== Xenopus tropicalis Nuclease-sensitive element-binding protein 1 (ybx1) ==

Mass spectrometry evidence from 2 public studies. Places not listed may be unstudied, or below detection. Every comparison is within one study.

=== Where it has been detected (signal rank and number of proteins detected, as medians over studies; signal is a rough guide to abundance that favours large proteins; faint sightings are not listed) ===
* embryo; #420 of 1900 (1 study)
* toe tip; #470 of 2300 (1 study)
* back skin; #570 of 2100 (1 study)
* toe tip with claw; #690 of 2100 (1 study)